## Putative gluconeogenesis factor (SP_1565) in Streptococcus pneumoniae

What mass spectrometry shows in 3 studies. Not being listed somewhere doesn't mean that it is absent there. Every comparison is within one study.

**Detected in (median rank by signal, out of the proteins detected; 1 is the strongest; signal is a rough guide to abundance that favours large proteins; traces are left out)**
cultured cells | no. 670 of 1000 (3 studies, 610 to 700)

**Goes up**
RPMI with glucose vs serum, in cultures of Streptococcus pneumoniae strain 947: 1.8× (n=6)
RPMI with galactose vs serum, in cultures of Streptococcus pneumoniae strain 947: 1.7× (n=6)